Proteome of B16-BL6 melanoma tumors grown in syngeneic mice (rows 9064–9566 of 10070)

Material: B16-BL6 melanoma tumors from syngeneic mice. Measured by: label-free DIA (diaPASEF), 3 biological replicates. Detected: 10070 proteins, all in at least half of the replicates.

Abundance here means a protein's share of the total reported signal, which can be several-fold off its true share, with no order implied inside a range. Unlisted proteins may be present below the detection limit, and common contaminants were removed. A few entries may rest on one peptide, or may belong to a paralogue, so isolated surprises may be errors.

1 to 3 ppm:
Symbol	Accession	Protein
Aatk	Q80YE4	Serine/threonine-protein kinase LMTK1
Abca8b	Q8K440	ABC-type organic anion transporter ABCA8B
Abcb4	P21440	Phosphatidylcholine translocator ABCB4
Abcd2	Q61285	ATP-binding cassette sub-family D member 2
Abcg1	Q64343	ATP-binding cassette sub-family G member 1
Acot4	Q8BWN8	Peroxisomal succinyl-coenzyme A thioesterase
Acp5	Q05117	Tartrate-resistant acid phosphatase type 5
Adam19	O35674	Disintegrin and metalloproteinase domain-containing protein 19
Adamts12	Q811B3	A disintegrin and metalloproteinase with thrombospondin motifs 12
Adamts2	Q8C9W3	A disintegrin and metalloproteinase with thrombospondin motifs 2
Adgrg3	Q8R0T6	Adhesion G protein-coupled receptor G3
Aff3	P51827	AF4/FMR2 family member 3
Afmid	Q8K4H1	Kynurenine formamidase
Ago3	Q8CJF9	Protein argonaute-3
Ahsp	Q9CY02	Alpha-hemoglobin-stabilizing protein
Akr1c18	Q8K023	Aldo-keto reductase family 1 member C18
Aldh3b2	E9Q3E1	Aldehyde dehydrogenase family 3 member B2
Alkbh8	Q80Y20	tRNA (carboxymethyluridine(34)-5-O)-methyltransferase ALKBH8
Alms1	Q8K4E0	Centrosome-associated protein ALMS1
Anapc11	Q9CPX9	Anaphase-promoting complex subunit 11
Ang	P21570	Angiogenin
Angel1	Q8VCU0	Protein angel homolog 1
Angptl4	Q9Z1P8	Angiopoietin-related protein 4
Ankrd26	Q811D2	Ankyrin repeat domain-containing protein 26
Aoah	O35298	Acyloxyacyl hydrolase
Arf2	Q8BSL7	ADP-ribosylation factor 2
Arhgap22	Q8BL80	Rho GTPase-activating protein 22
Arhgap32	Q811P8	Rho GTPase-activating protein 32
Arhgap42	B2RQE8	Rho GTPase-activating protein 42
Arhgef28	P97433	Rho guanine nucleotide exchange factor 28
Arl5b	Q9D4P0	ADP-ribosylation factor-like protein 5B
Arl5c	Q6P068	ADP-ribosylation factor-like protein 5C
Armc7	Q3UJZ3	Armadillo repeat-containing protein 7
Armcx2	Q6A058	Armadillo repeat-containing X-linked protein 2
Asb1	Q9WV74	Ankyrin repeat and SOCS box protein 1
Atf3	Q60765	Cyclic AMP-dependent transcription factor ATF-3
Atg10	Q8R1P4	Ubiquitin-like-conjugating enzyme ATG10
Atxn7l3	A2AWT3	Ataxin-7-like protein 3
B3galt4	Q9Z0F0	Beta-1,3-galactosyltransferase 4
Bbc3	Q99ML1	Bcl-2-binding component 3
Bbs10	Q9DBI2	BBSome complex assembly protein BBS10
Bbs5	Q9CZQ9	BBSome complex member BBS5
Bcl2l11	O54918	Bcl-2-like protein 11
Blnk	Q9QUN3	B-cell linker protein
Ca4	Q64444	Carbonic anhydrase 4
Ca5b	Q9QZA0	Carbonic anhydrase 5B, mitochondrial
Cables2	Q8K3M5	CDK5 and ABL1 enzyme substrate 2
Camsap3	Q80VC9	Calmodulin-regulated spectrin-associated protein 3
Card14	Q99KF0	Caspase recruitment domain-containing protein 14
Ccdc136	Q3TVA9	Coiled-coil domain-containing protein 136
Ccdc88b	Q4QRL3	Coiled-coil domain-containing protein 88B
Ccdc9b	A3KGF9	Coiled-coil domain-containing protein 9B
Ccl6	P27784	C-C motif chemokine 6
Ccr2	P51683	C-C chemokine receptor type 2
Cd22	P35329	B-cell receptor CD22
Cd248	Q91V98	Endosialin
Cd40	P27512	Tumor necrosis factor receptor superfamily member 5
Cd55	Q61475	Complement decay-accelerating factor, GPI-anchored
Cdc6	O89033	Cell division control protein 6 homolog
Cdh1	P09803	Cadherin-1
Cenpi	Q8K1K4	Centromere protein I
Cenpl	Q3U3S3	Centromere protein L
Cenps	Q9D084	Centromere protein S
Cenpt	Q3TJM4	Centromere protein T
Cep95	Q8BVV7	Centrosomal protein of 95 kDa
Ces1f	Q91WU0	Carboxylesterase 1F
Cfap54	Q8C6S9	Cilia- and flagella-associated protein 54
Chd5	A2A8L1	Chromodomain-helicase-DNA-binding protein 5
Chd9	Q8BYH8	Chromodomain-helicase-DNA-binding protein 9
Chst2	Q80WV3	Carbohydrate sulfotransferase 2
Clec5a	Q9R007	C-type lectin domain family 5 member A
Clec7a	Q6QLQ4	C-type lectin domain family 7 member A
Cmklr1	P97468	Chemerin-like receptor 1
Coa6	Q8BGD8	Cytochrome c oxidase assembly factor 6 homolog
Col7a1	Q63870	Collagen alpha-1(VII) chain
Coro2a	Q8C0P5	Coronin-2A
Cpne7	Q0VE82	Copine-7
Cryab	P23927	Alpha-crystallin B chain
Csgalnact1	Q8BJQ9	Chondroitin sulfate N-acetylgalactosaminyltransferase 1
Csrp3	P50462	Cysteine and glycine-rich protein 3
Ctla2a	P12399	Protein CTLA-2-alpha
Cyp2d26	Q8CIM7	Cytochrome P450 2D26
Dapk1	Q80YE7	Death-associated protein kinase 1
Dcaf11	Q91VU6	DDB1- and CUL4-associated factor 11
Ddb2	Q99J79	DNA damage-binding protein 2
Ddx25	Q9QY15	ATP-dependent RNA helicase DDX25
Dgcr6	O35347	Protein DGCR6
Dlg3	P70175	Disks large homolog 3
Dmwd	Q08274	Dystrophia myotonica WD repeat-containing protein
Dnaaf9	Q7TT23	Dynein axonemal assembly factor 9
Dnajc28	Q8VCE1	DnaJ homolog subfamily C member 28
Dusp28	Q8BTR5	Dual specificity phosphatase 28
Dynll2	Q9D0M5	Dynein light chain 2, cytoplasmic
Dzip3	Q7TPV2	E3 ubiquitin-protein ligase DZIP3
E2f8	Q58FA4	Transcription factor E2F8
Ear1	P97426	Eosinophil cationic protein 1
Ebf3	O08791	Transcription factor COE3
Ednra	Q61614	Endothelin-1 receptor
Eif1b	Q9CXU9	Eukaryotic translation initiation factor 1b
Elf1	Q60775	ETS-related transcription factor Elf-1
Enc1	O35709	Ectoderm-neural cortex protein 1
Enho	Q8K1D8	Adropin
Ercc6	F8VPZ5	DNA excision repair protein ERCC-6
Erg	P81270	Transcriptional regulator ERG
Errfi1	Q99JZ7	ERBB receptor feedback inhibitor 1
Etv3	Q8R4Z4	ETS translocation variant 3
Extl1	Q9JKV7	Exostosin-like 1
Fam117b	Q3U3E2	Protein FAM117B
Fam171a2	A2A699	Protein FAM171A2
Fam174a	Q9D3L0	Membrane protein FAM174A
Fam53b	Q8BGR5	Protein FAM53B
Fam89a	Q14BJ1	Protein FAM89A
Fbxl19	Q6PB97	F-box/LRR-repeat protein 19
Fbxl3	Q8C4V4	F-box/LRR-repeat protein 3
Fchsd1	Q6PFY1	F-BAR and double SH3 domains protein 1
Fez1	Q8K0X8	Fasciculation and elongation protein zeta-1
Fgd1	P52734	FYVE, RhoGEF and PH domain-containing protein 1
Fgfr1	P16092	Fibroblast growth factor receptor 1
Fhip2b	Q80YR2	FHF complex subunit HOOK-interacting protein 2B
Flt4	P35917	Vascular endothelial growth factor receptor 3
Fmo1	P50285	Flavin-containing monooxygenase 1
Fos	P01101	Protein c-Fos
Foxm1	O08696	Forkhead box protein M1
Foxs1	Q61574	Forkhead box protein S1
Frmd4b	Q920B0	FERM domain-containing protein 4B
Frzb	P97401	Secreted frizzled-related protein 3
G2e3	Q5RJY2	G2/M phase-specific E3 ubiquitin-protein ligase
Galnt3	P70419	Polypeptide N-acetylgalactosaminyltransferase 3
Gas6	Q61592	Growth arrest-specific protein 6
Gdpd5	Q640M6	Glycerophosphodiester phosphodiesterase domain-containing protein 5
Gigyf1	Q99MR1	GRB10-interacting GYF protein 1
Glb1l	Q8VC60	Beta-galactosidase-1-like protein
Glipr1	Q9CWG1	Glioma pathogenesis-related protein 1
Gls2	Q571F8	Glutaminase liver isoform, mitochondrial
Gmeb1	Q9JL60	Glucocorticoid modulatory element-binding protein 1
Grik2	P39087	Glutamate receptor ionotropic, kainate 2
Gse1	Q3U3C9	Genetic suppressor element 1
Gstk1	Q9DCM2	Glutathione S-transferase kappa 1
Gtdc1	Q8BW56	tRNA-queuosine alpha-mannosyltransferase
Gucy1a1	Q9ERL9	Guanylate cyclase soluble subunit alpha-1
Gzma	P11032	Granzyme A
Gzmb	P04187	Granzyme B(G,H)
H2-Eb1	P04230	H-2 class II histocompatibility antigen, E-B beta chain
H2ac20	Q64523	Histone H2A type 2-C
H2bc14/H2bc18	P10854	Histone H2B type 1-M
Habp4	Q9JKS5	Intracellular hyaluronan-binding protein 4
Helq	Q2VPA6	Helicase POLQ-like
Hmga1	P17095	High mobility group protein HMG-I/HMG-Y
Hps4	Q99KG7	BLOC-3 complex member HPS4
Hus1b	Q8K572	Checkpoint protein HUS1B
Hyal2	O35632	Hyaluronidase-2
Hykk	Q5U5V2	Hydroxylysine kinase
Ifi211	P0DOV1	Interferon-activable protein 211
Ift46	Q9DB07	Intraflagellar transport protein 46 homolog
Ift52	Q62559	Intraflagellar transport protein 52 homolog
Ift57	Q8BXG3	Intraflagellar transport protein 57 homolog
Il12rb1	Q60837	Interleukin-12 receptor subunit beta-1
Il13ra1	O09030	Interleukin-13 receptor subunit alpha-1
Il1rn	P25085	Interleukin-1 receptor antagonist protein
Il3ra	P26952	Interleukin-3 receptor subunit alpha
Ilrun	Q3TT38	Protein ILRUN
Inip	Q3TXT3	SOSS complex subunit C
Insyn2a	Q3USH1	Inhibitory synaptic factor 2A
Irag2	Q60664	Inositol 1,4,5-triphosphate receptor associated 2
Irf5	P56477	Interferon regulatory factor 5
Itpripl1	A2ASA8	Inositol 1,4,5-trisphosphate receptor-interacting protein-like 1
Jcad	Q5DTX6	Junctional cadherin 5-associated protein
Jph2	Q9ET78	Junctophilin-2
Kbtbd8	Q3UQV5	Kelch repeat and BTB domain-containing protein 8
Kcnu1	O54982	Potassium channel subfamily U member 1
Kctd3	Q8BFX3	BTB/POZ domain-containing protein KCTD3
Kdm6b	Q5NCY0	Lysine-specific demethylase 6B
Kiaa0753	Q6A000	Protein moonraker
Klf16	P58334	Krueppel-like factor 16
Klhdc3	Q8VEM9	Kelch domain-containing protein 3
Klhl26	Q8BGY4	Kelch-like protein 26
Kmt2e	Q3UG20	Inactive histone-lysine N-methyltransferase 2E
Ksr1	Q61097	Kinase suppressor of Ras 1
Lins1	Q3U1D0	Protein Lines homolog 1
Loxl1	P97873	Lysyl oxidase homolog 1
Loxl2	P58022	Lysyl oxidase homolog 2
Lrrc32	G3XA59	Transforming growth factor beta activator LRRC32
Lrrc8e	Q66JT1	Volume-regulated anion channel subunit LRRC8E
Lysmd1	Q9D0E3	LysM and putative peptidoglycan-binding domain-containing protein 1
Magi3	Q9EQJ9	Membrane-associated guanylate kinase, WW and PDZ domain-containing protein 3
Map2k5	Q9WVS7	Dual specificity mitogen-activated protein kinase kinase 5
Map3k1	P53349	Mitogen-activated protein kinase kinase kinase 1
Map4k2	Q61161	Mitogen-activated protein kinase kinase kinase kinase 2
Mapk11	Q9WUI1	Mitogen-activated protein kinase 11
Mcemp1	Q9D8U6	Mast cell-expressed membrane protein 1
Mcf2l	Q64096	Guanine nucleotide exchange factor DBS
Mcoln3	Q8R4F0	Mucolipin-3
Mcpt4	P21812	Mast cell protease 4
Mettl23	A2AA28	Histone-arginine methyltransferase METTL23
Mex3b	Q69Z36	RNA-binding protein MEX3B
Mga	A2AWL7	MAX gene-associated protein
Mib2	Q8R516	E3 ubiquitin-protein ligase MIB2
Mier2	Q3U3N0	Mesoderm induction early response protein 2
Mier3	Q3UHF3	Mesoderm induction early response protein 3
Mis18a	Q9CZJ6	Protein Mis18-alpha
Mmp2	P33434	72 kDa type IV collagenase
Mmp8	O70138	Neutrophil collagenase
Mob3a	Q8BSU7	MOB kinase activator 3A
Mob3c	Q8BJG4	MOB kinase activator 3C
Msl1	Q6PDM1	Male-specific lethal 1 homolog
Mtcl3	Q6NZL0	Microtubule cross-linking factor 3
Mterf1b/Mterf1a	B9EJ57	Transcription termination factor 1b, mitochondrial
Mus81	Q91ZJ0	Structure-specific endonuclease subunit MUS81
Mxra8	Q9DBV4	Matrix remodeling-associated protein 8
Mybl2	P48972	Myb-related protein B
Naa80	Q9R123	N-alpha-acetyltransferase 80
Negr1	Q80Z24	Neuronal growth regulator 1
Net1	Q9Z206	Neuroepithelial cell-transforming gene 1 protein
Neu3	Q9JMH7	Sialidase-3
Nfatc4	Q8K120	Nuclear factor of activated T-cells, cytoplasmic 4
Npat	Q8BMA5	Protein NPAT
Nphp3	Q7TNH6	Nephrocystin-3
Nr2f1	Q60632	COUP transcription factor 1
Nr5a1	P33242	Steroidogenic factor 1
Nrip2	Q9JHR9	Nuclear receptor-interacting protein 2
Nsd1	O88491	Histone-lysine N-methyltransferase, H3 lysine-36 specific
Nthl1	O35980	Endonuclease III-like protein 1
Nudt22	Q9DD16	Uridine diphosphate glucose pyrophosphatase NUDT22
Osmr	O70458	Oncostatin-M-specific receptor subunit beta
Otud3	B1AZ99	OTU domain-containing protein 3
P01804	P01804	Ig heavy chain V-III region HPC76
Pag1	Q3U1F9	Phosphoprotein associated with glycosphingolipid-enriched microdomains 1
Pard6b	Q9JK83	Partitioning defective 6 homolog beta
Pcbp3	P57722	Poly(rC)-binding protein 3
Pcgf6	Q99NA9	Polycomb group RING finger protein 6
Pcnx1	Q9QYC1	Pecanex-like protein 1
Pcsk5	Q04592	Proprotein convertase subtilisin/kexin type 5
Pde4d	Q01063	3',5'-cyclic-AMP phosphodiesterase 4D
Pde8a	O88502	High affinity cAMP-specific and IBMX-insensitive 3',5'-cyclic phosphodiesterase 8A
Pdlim2	Q8R1G6	PDZ and LIM domain protein 2
Pdss1	Q33DR2	All trans-polyprenyl-diphosphate synthase PDSS1
Pex39	Q9D727	Peroxisomal biogenesis factor 39
Pgap4	Q91YV9	GPI-N-acetylgalactosamine transferase PGAP4
Pglyrp1	O88593	Peptidoglycan recognition protein 1
Phf19	Q9CXG9	PHD finger protein 19
Phkg1	P07934	Phosphorylase b kinase gamma catalytic chain, skeletal muscle/heart isoform
Phkg2	Q9DB30	Phosphorylase b kinase gamma catalytic chain, liver/testis isoform
Phtf1	Q9QZ09	Protein PHTF1
Pknox2	Q8BG99	Homeobox protein PKNOX2
Pla2g12a	Q9EPR2	Group XIIA secretory phospholipase A2
Plekhh1	Q80TI1	Pleckstrin homology domain-containing family H member 1
Plekhh2	Q8C115	Pleckstrin homology domain-containing family H member 2
Pnpla6	Q3TRM4	Patatin-like phospholipase domain-containing protein 6
Podxl	Q9R0M4	Podocalyxin
Pold4	Q9CWP8	DNA polymerase delta subunit 4
Polg2	Q9QZM2	DNA polymerase subunit gamma-2
Poli	Q6R3M4	DNA polymerase iota
Porcn	Q9JJJ7	Protein-serine O-palmitoleoyltransferase porcupine
Prex1	Q69ZK0	Phosphatidylinositol 3,4,5-trisphosphate-dependent Rac exchanger 1 protein
Prkar1b	P12849	cAMP-dependent protein kinase type I-beta regulatory subunit
Prkce	P16054	Protein kinase C epsilon type
Prnd	Q9QUG3	Prion-like protein doppel
Prr3	Q811B5	Proline-rich protein 3
Prr5	Q812A5	Proline-rich protein 5
Prx	O55103	Periaxin
Psd4	Q8BLR5	PH and SEC7 domain-containing protein 4
Ptrh1	Q8BW00	Probable peptidyl-tRNA hydrolase
Ptx3	P48759	Pentraxin-related protein PTX3
Q8K207	Q8K207	Uncharacterized protein C1orf21 homolog
Q8VCE4	Q8VCE4	Uncharacterized protein C9orf40 homolog
Rab11fip2	G3XA57	Rab11 family-interacting protein 2
Rab19	P35294	Ras-related protein Rab-19
Rad51ap1	Q8C551	RAD51-associated protein 1
Rad54l2	Q99NG0	Helicase ARIP4
Radx	Q8C779	RPA-related protein RADX
Rap1gap2	Q5SVL6	Rap1 GTPase-activating protein 2
Rassf8	Q8CJ96	Ras association domain-containing protein 8
Rcor2	Q8C796	REST corepressor 2
Resf1	Q5DTW7	Retroelement silencing factor 1
Rest	Q8VIG1	RE1-silencing transcription factor
Rexo1	Q7TT28	RNA exonuclease 1 homolog
Rffl	Q6ZQM0	E3 ubiquitin-protein ligase rififylin
Rfxap	Q8VCG9	Regulatory factor X-associated protein
Rilpl2	Q99LE1	RILP-like protein 2
Rin1	Q921Q7	Ras and Rab interactor 1
Rnf4	Q9QZS2	E3 ubiquitin-protein ligase RNF4
Rnf6	Q9DBU5	E3 ubiquitin-protein ligase RNF6
Rtel1	Q0VGM9	Regulator of telomere elongation helicase 1
Rwdd2b	Q99M03	RWD domain-containing protein 2B
Rxrg	P28705	Retinoic acid receptor RXR-gamma
Sac3d1	A6H687	SAC3 domain-containing protein 1
Sass6	Q80UK7	Spindle assembly abnormal protein 6 homolog
Scin	Q60604	Scinderin
Sema4f	Q9Z123	Semaphorin-4F
Sema6a	O35464	Semaphorin-6A
Setd1b	Q8CFT2	Histone-lysine N-methyltransferase SETD1B
Sgcg	P82348	Gamma-sarcoglycan
Sh2b3	O09039	SH2B adapter protein 3
Shank3	Q4ACU6	SH3 and multiple ankyrin repeat domains protein 3
Shroom2	A2ALU4	Protein Shroom2
Six1	Q62231	Homeobox protein SIX1
Slc11a1	P41251	Natural resistance-associated macrophage protein 1
Slc1a3	P56564	Excitatory amino acid transporter 1
Slc27a3	O88561	Long-chain fatty acid transport protein 3
Slc27a6	E9Q9W4	Long-chain fatty acid transport protein 6
Slc35c2	Q8VCX2	Solute carrier family 35 member C2
Slc35g1	Q8BY79	Solute carrier family 35 member G1
Slc4a5	E9Q3M5	Electrogenic sodium bicarbonate cotransporter 4
Slc66a2	Q80XM9	Solute carrier family 66 member 2
Slco2a1	Q9EPT5	Solute carrier organic anion transporter family member 2A1
Slit3	Q9WVB4	Slit homolog 3 protein
Slx4ip	Q9D7Y9	Protein SLX4IP
Smdt1	Q9DB10	Essential MCU regulator, mitochondrial
Smim13	E9Q942	Small integral membrane protein 13
Snrnp48	Q9D361	U11/U12 small nuclear ribonucleoprotein 48 kDa protein
Socs6	Q9JLY0	Suppressor of cytokine signaling 6
Sp2	Q9D2H6	Transcription factor Sp2
Spata2	Q8K004	Spermatogenesis-associated protein 2
Spn	P15702	Leukosialin
Spry1	Q9QXV9	Protein sprouty homolog 1
St3gal3	P97325	CMP-N-acetylneuraminate-beta-1,4-galactoside alpha-2,3-sialyltransferase
Stard10	Q9JMD3	START domain-containing protein 10
Stil	Q60988	SCL-interrupting locus protein homolog
Stox2	Q499E5	Storkhead-box protein 2
Swt1	Q9DBQ9	Transcriptional protein SWT1
Sycp2l	A0A0M3U1B0	Synaptonemal complex protein 2-like
Synpo2	Q91YE8	Synaptopodin-2
Taf1a	P97357	TATA box-binding protein-associated factor RNA polymerase I subunit A
Taf1b	P97358	TATA box-binding protein-associated factor RNA polymerase I subunit B
Taf1d	Q9D4V4	TATA box-binding protein-associated factor RNA polymerase I subunit D
Talpid3	E9PV87	Protein TALPID3
Tcaf1	Q8BNE1	TRPM8 channel-associated factor 1
Tdrd5	Q5VCS6	Tudor domain-containing protein 5
Tec	P24604	Tyrosine-protein kinase Tec
Tet3	Q8BG87	Methylcytosine dioxygenase TET3
Thbd	P15306	Thrombomodulin
Them6	Q80ZW2	Protein THEM6
Thsd4	Q3UTY6	Thrombospondin type-1 domain-containing protein 4
Ticam1	Q80UF7	TIR domain-containing adapter molecule 1
Ticrr	Q8BQ33	Treslin
Tifa	Q793I8	TRAF-interacting protein with FHA domain-containing protein A
Tirap	Q99JY1	Toll/interleukin-1 receptor domain-containing adapter protein
Tlr1	Q9EPQ1	Toll-like receptor 1
Tlr9	Q9EQU3	Toll-like receptor 9
Tm6sf1	P58749	Transmembrane 6 superfamily member 1
Tmem106c	Q80VP8	Transmembrane protein 106C
Tmem127	Q8BGP5	Transmembrane protein 127
Tmem267	Q8VDR5	Transmembrane protein 267
Tmub2	Q3V209	Transmembrane and ubiquitin-like domain-containing protein 2
Tnfaip8l2	Q9D8Y7	Tumor necrosis factor alpha-induced protein 8-like protein 2
Tnfrsf12a	Q9CR75	Tumor necrosis factor receptor superfamily member 12A
Tnfrsf9	P20334	Tumor necrosis factor receptor superfamily member 9
Tnn	Q80Z71	Tenascin-N
Tnrc6c	Q3UHC0	Trinucleotide repeat-containing gene 6C protein
Tprn	A2AI08	Taperin
Trim30a	P15533	Tripartite motif-containing protein 30A
Trim36	Q80WG7	E3 ubiquitin-protein ligase Trim36
Trim44	Q9QXA7	Tripartite motif-containing protein 44
Trim54	Q9ERP3	Tripartite motif-containing protein 54
Trmt2b	Q8BQJ6	tRNA (uracil-5-)-methyltransferase homolog B
Trpm4	Q7TN37	Transient receptor potential cation channel subfamily M member 4
Tspan5	P62080	Tetraspanin-5
Tubg2	Q8VCK3	Tubulin gamma-2 chain
Tulp4	Q9JIL5	Tubby-related protein 4
Tyro3	P55144	Tyrosine-protein kinase receptor TYRO3
Ulk1	O70405	Serine/threonine-protein kinase ULK1
Unc5b	Q8K1S3	Netrin receptor UNC5B
Usb1	Q91W78	U6 snRNA phosphodiesterase 1
Usp2	O88623	Ubiquitin carboxyl-terminal hydrolase 2
Usp37	Q8C0R0	Ubiquitin carboxyl-terminal hydrolase 37
Vasn	Q9CZT5	Vasorin
Was	P70315	Actin nucleation-promoting factor WAS
Wbp1l	Q8BGW2	WW domain binding protein 1-like
Wdfy4	E9Q2M9	WD repeat- and FYVE domain-containing protein 4
Whamm	Q571B6	WASP homolog-associated protein with actin, membranes and microtubules
Wwc1	Q5SXA9	Protein KIBRA
Xirp2	Q4U4S6	Xin actin-binding repeat-containing protein 2
Xrcc2	Q9CX47	DNA repair protein XRCC2
Zbed4	Q80WQ9	Zinc finger BED domain-containing protein 4
Zc2hc1a	Q8BJH1	Zinc finger C2HC domain-containing protein 1A
Zfp90	Q61967	Zinc finger protein 90
Zfpm1	O35615	Zinc finger protein ZFPM1
Zic1/Zic3/Zic5	P46684	Zinc finger protein ZIC 1
Znf12	Q7TSI0	Zinc finger protein 12
Znf263	Q8CF60	Zinc finger protein 263
Znf32	Q80V23	Zinc finger protein 32
Znf354b	Q9QXT9	Zinc finger protein 354B
Znf382	B2RXC5	Zinc finger protein 382
Znf513	Q6PD29	Zinc finger protein 513
Znf569	Q80W31	Zinc finger protein 569
Znf628	Q8CJ78	Zinc finger protein 628
Znf654	Q9DAU9	Zinc finger protein 654
Znf664	Q4VA44	Zinc finger protein 664
Znrf1	Q91V17	E3 ubiquitin-protein ligase ZNRF1
Zranb3	Q6NZP1	DNA annealing helicase and endonuclease ZRANB3
Zup1	Q3T9Z9	Zinc finger-containing ubiquitin peptidase 1

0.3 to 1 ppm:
Gene	Accession	Description
A2m	Q6GQT1	Alpha-2-macroglobulin-P
Abcg3	Q99P81	ATP-binding cassette sub-family G member 3
Adamts5	Q9R001	A disintegrin and metalloproteinase with thrombospondin motifs 5
Ajuba	Q91XC0	LIM domain-containing protein ajuba
Aldh3b3	J3QMK6	Aldehyde dehydrogenase family 3 member B3
Amt	Q8CFA2	Aminomethyltransferase, mitochondrial
Arid3a	Q62431	AT-rich interactive domain-containing protein 3A
Armcx1	Q9CX83	Armadillo repeat-containing X-linked protein 1
Asb13	Q8VBX0	Ankyrin repeat and SOCS box protein 13
Atp23	Q9CWQ3	Mitochondrial inner membrane protease ATP23 homolog
Atp6v0d2	Q80SY3	V-type proton ATPase subunit d 2
C1qtnf3	Q9ES30	Complement C1q tumor necrosis factor-related protein 3
Ccdc8	D3YZV8	Coiled-coil domain-containing protein 8 homolog
Ccndbp1	Q3TVC7	Cyclin-D1-binding protein 1
Ccnf	P51944	Cyclin-F
Ccr5	P51682	C-C chemokine receptor type 5
Ccser2	Q3UHI0	Serine-rich coiled-coil domain-containing protein 2
Cd86	P42082	T-lymphocyte activation antigen CD86
Cdc25c	P48967	M-phase inducer phosphatase 3
Cenpo	Q8K015	Centromere protein O
Chl1	P70232	Neural cell adhesion molecule L1-like protein
Chst11	Q9JME2	Carbohydrate sulfotransferase 11
Coq10b	Q3THF9	Coenzyme Q-binding protein COQ10 homolog B, mitochondrial
D8Ertd738e	Q8R1F0	Leydig cell tumor 10 kDa protein homolog
Ednrb	P48302	Endothelin receptor type B
Efna5	O08543	Ephrin-A5
Epha4	Q03137	Ephrin type-A receptor 4
Fbxl12	Q9EPX5	F-box/LRR-repeat protein 12
Fbxo46	Q8BG80	F-box only protein 46
Fbxw5	Q9QXW2	F-box/WD repeat-containing protein 5
Fcmr	A1KXC4	Immunoglobulin mu Fc receptor
Grb10	Q60760	Growth factor receptor-bound protein 10
Grem1	O70326	Gremlin-1
Hdac7	Q8C2B3	Histone deacetylase 7
Hmgn1	P18608	Non-histone chromosomal protein HMG-14
Intu	Q059U7	Protein inturned
Ipp	P28575	Actin-binding protein IPP
Irak2	Q8CFA1	Interleukin-1 receptor-associated kinase-like 2
Irf4	Q64287	Interferon regulatory factor 4
Itgb4	A2A863	Integrin beta-4
Itgbl1	Q8VDV0	Integrin beta-like protein 1
Jag1	Q9QXX0	Protein jagged-1
Kdm8	Q9CXT6	Bifunctional peptidase and arginyl-hydroxylase JMJD5
Kiaa1328	Q6NZK5	Protein hinderin
Klf5	Q9Z0Z7	Krueppel-like factor 5
Kmt2c	Q8BRH4	Histone-lysine N-methyltransferase 2C
Lck	P06240	Proto-oncogene tyrosine-protein kinase LCK
Lmtk3	Q5XJV6	Serine/threonine-protein kinase LMTK3
Lpar2	Q9JL06	Lysophosphatidic acid receptor 2
Matk	P41242	Megakaryocyte-associated tyrosine-protein kinase
Mex3c	Q05A36	RNA-binding E3 ubiquitin-protein ligase MEX3C
Mid1	O70583	E3 ubiquitin-protein ligase Midline-1
Mknk2	Q8CDB0	MAP kinase-interacting serine/threonine-protein kinase 2
Mlxip	Q2VPU4	MLX-interacting protein
Mmd	Q9CQY7	Monocyte to macrophage differentiation factor
Mocos	Q14CH1	Molybdenum cofactor sulfurase
Mogat1	Q91ZV4	2-acylglycerol O-acyltransferase 1
Mplkip	Q9D011	M-phase-specific PLK1-interacting protein
Mrpl52	Q9D0Y8	Large ribosomal subunit protein mL52
Mtnap1	Q6PIX9	Mitochondrial nucleoid-associated protein 1
Mynn	Q99MD8	Myoneurin
Nfkbie	O54910	NF-kappa-B inhibitor epsilon
Nprl2	Q9WUE4	GATOR1 complex protein NPRL2
Osbpl10	S4R1M9	Oxysterol-binding protein-related protein 10
Otud1	Q9CUB6	OTU domain-containing protein 1
Otud5	Q3U2S4	OTU domain-containing protein 5
P01636	P01636	Ig kappa chain V-V region MOPC 149
P01654	P01654	Ig kappa chain V-III region PC 2880/PC 1229
Pcgf5	Q3UK78	Polycomb group RING finger protein 5
Pclaf	Q9CQX4	PCNA-associated factor
Phf21a	Q6ZPK0	PHD finger protein 21A
Pimreg	Q8BFY7	Protein PIMREG
Pitpnm2	Q6ZPQ6	Membrane-associated phosphatidylinositol transfer protein 2
Polh	Q9JJN0	DNA polymerase eta
Polm	Q9JIW4	DNA-directed DNA/RNA polymerase mu
Ppl	Q9R269	Periplakin
Pyurf	Q9D1C3	Protein preY, mitochondrial
Q9CPS8	Q9CPS8	Small membrane A-kinase anchor protein
Rab27b	Q99P58	Ras-related protein Rab-27B
Rad9a	Q9Z0F6	Cell cycle checkpoint control protein RAD9A
Rbp7	Q9EPC5	Retinoid-binding protein 7
Rccd1	Q8BTU7	RCC1 domain-containing protein 1
Rgs14	P97492	Regulator of G-protein signaling 14
Rhbdf2	Q80WQ6	Inactive rhomboid protein 2
Rnf10	Q3UIW5	E3 ubiquitin-protein ligase RNF10
S100g	P97816	Protein S100-G
Slc15a3	Q8BPX9	Solute carrier family 15 member 3
Slx4	Q6P1D7	Structure-specific endonuclease subunit SLX4
Stoml1	Q8CI66	Stomatin-like protein 1
Tasor2	Q5DTT3	Protein TASOR 2
Tasp1	Q8R1G1	Threonine aspartase 1
Tenm4	Q3UHK6	Teneurin-4
Tm7sf2	Q71KT5	Delta(14)-sterol reductase TM7SF2
Tnfrsf14	Q80WM9	Tumor necrosis factor receptor superfamily member 14
Tnrc18	Q80WC3	Trinucleotide repeat-containing gene 18 protein
Trim8	Q99PJ2	E3 ubiquitin-protein ligase TRIM8
Trim9	Q8C7M3	E3 ubiquitin-protein ligase TRIM9
Trmt13	Q8BYH3	tRNA:m(4)X modification enzyme TRM13 homolog
Ttll4	Q80UG8	Tubulin monoglutamylase TTLL4
Uba52	P62984	Ubiquitin-ribosomal protein eL40 fusion protein
Ufsp1	Q9CZP0	Ufm1-specific protease 1
Usp13	Q5BKP2	Ubiquitin carboxyl-terminal hydrolase 13
Xlr	P05531	X-linked lymphocyte-regulated protein PM1
Zbtb41	Q811F1	Zinc finger and BTB domain-containing protein 41
Zbtb9	Q8CDC7	Zinc finger and BTB domain-containing protein 9
Zfp37	P17141	Zinc finger protein 37
Zfp60	P16374	Zinc finger protein 60
Zgrf1	Q0VGT4	5'-3' DNA helicase ZGRF1
Zmym5	Q3U2E2	Zinc finger MYM-type protein 5
Znf182	Q6P560	Zinc finger protein 182
Znf710	Q3U288	Zinc finger protein 710
Zzz3	Q6KAQ7	ZZ-type zinc finger-containing protein 3